**LMOD2, Leiomodin-2, Homo sapiens**

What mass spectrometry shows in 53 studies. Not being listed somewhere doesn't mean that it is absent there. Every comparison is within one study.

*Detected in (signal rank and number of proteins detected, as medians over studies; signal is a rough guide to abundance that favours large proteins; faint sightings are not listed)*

interventricular septum [#580 of 5400 (1 study)]
left ventricle myocardium [#680 of 2800 (1 study)]
right atrium [#1000 of 5200 (2 studies, 660 to 1400)]
left ventricle [#1000 of 5000 (5 studies, 410 to 1500)]
skeletal muscle fibers [#710 of 2300 (6 studies, 680 to 1000)]
heart left ventricle [#890 of 3100 (5 studies, 480 to 1700)]
type 1 skeletal muscle fibers [#700 of 1900 (1 study)]
soleus muscle [#1100 of 4700 (2 studies, 830 to 1400)]
heart [#1100 of 4300 (2 studies, 750 to 1500)]
left atrial appendage [#830 of 2200 (1 study)]
myocardium [#960 of 2800 (1 study)]
skeletal muscle [#990 of 2100 (12 studies, middle half 780 to 1300)]
left atrium [#1600 of 5300 (1 study)]
type 2 skeletal muscle fibers [#960 of 1900 (1 study)]
cardiac organoids [#1800 of 5200 (2 studies, 1500 to 2000)]
iPSC-derived cardiomyocytes [#1700 of 4600 (6 studies, 790 to 7200)]
right atrial appendage [#1700 of 3900 (1 study)]
muscle-tendon tissue [#1800 of 3000 (1 study)]
stem cell-derived cardiomyocyte aggregates [#2400 of 4000 (1 study)]
KM12 cells [#3900 of 6700 (1 study)]

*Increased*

testosterone, follistatin and myokine cocktail combined vs untreated [human embryonic stem cell-derived skeletal muscle myotubes (GENEA016 line) differentiated in culture]: 3.2-fold (n=3)
follistatin vs untreated [human embryonic stem cell-derived skeletal muscle myotubes (GENEA016 line) differentiated in culture]: 3.3-fold (n=3)
differentiation day 2 (48 h) vs proliferating myoblasts (day -1) [immortalized human KM155C25 skeletal muscle satellite cells]: 1.7-fold (n=3)
differentiation day 3 (72 h) vs proliferating myoblasts (day -1) [immortalized human KM155C25 skeletal muscle satellite cells]: 3.7-fold (n=3)
differentiation day 4 (96 h) vs proliferating myoblasts (day -1) [immortalized human KM155C25 skeletal muscle satellite cells]: 5.6-fold (n=3)
day 10 vs day 1 of differentiation, with IGF1 [primary human myotubes differentiated in culture from skeletal muscle myoblasts in serum-free medium]: 4.1-fold (n=4)
HFrEF with right ventricular dysfunction vs non-failing donor hearts [right ventricular myocardium of human hearts]: 1.9-fold (n=10)

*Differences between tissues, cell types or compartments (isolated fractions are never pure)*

fast-twitch vs slow-twitch fibers, before training [Homo sapiens skeletal muscle fibers]: 1.7-fold lower (n=5)
type 2 vs type 1 fibres, before training [Homo sapiens]: 1.9-fold lower (n=5)

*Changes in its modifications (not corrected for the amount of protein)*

S186 phosphorylation (Q6P5Q4): advanced heart failure vs non-failing control [left ventricle myocardium of adult humans]: 5-fold lower (n=8)
S392 phosphorylation (Q6P5Q4): advanced heart failure vs non-failing control [left ventricle myocardium of adult humans]: 1.6-fold higher (n=8)
T59 phosphorylation (Q6P5Q4): mavacamten vs DMSO control [human cardiac organoids derived from pluripotent stem cells in culture]: 8-fold lower (n=4)
T59 phosphorylation (Q6P5Q4): nifedipine vs DMSO control [human cardiac organoids derived from pluripotent stem cells in culture]: 13-fold lower (n=4)